Polar metabolites in suspended particles from anticyclonic versus cyclonic eddy centres, 20 m below the deep chlorophyll maximum, North Pacific Subtropical Gyre

Water from 20 m below the deep chlorophyll maximum was filtered through 0.2 µm filters at the centres of an anticyclonic and a cyclonic eddy in the North Pacific Subtropical Gyre, sampled around 6 pm. Cyclonic eddies shoal the nutricline and anticyclonic eddies deepen it, which alters light and nutrient supply to the plankton. Polar metabolites were measured by targeted HILIC mass spectrometry in negative ion mode.

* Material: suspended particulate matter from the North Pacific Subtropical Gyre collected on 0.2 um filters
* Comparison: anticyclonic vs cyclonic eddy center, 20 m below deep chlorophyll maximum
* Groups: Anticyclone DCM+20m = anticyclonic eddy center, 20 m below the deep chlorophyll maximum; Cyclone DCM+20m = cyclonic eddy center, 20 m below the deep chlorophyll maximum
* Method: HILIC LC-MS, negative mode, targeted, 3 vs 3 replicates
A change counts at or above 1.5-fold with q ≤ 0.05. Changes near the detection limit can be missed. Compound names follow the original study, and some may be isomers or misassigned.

Of 5 compounds tested, none was higher and 1 lower in “Anticyclone DCM+20m” than in “Cyclone DCM+20m”.

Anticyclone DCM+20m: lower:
Isethionic acid: 3.8×, q=0.02.

Isethionate, a sulfonate produced by some phytoplankton, is lower in the anticyclone at this depth. Concentrations are per litre of seawater, so the amount of particulate material matters as well as its makeup.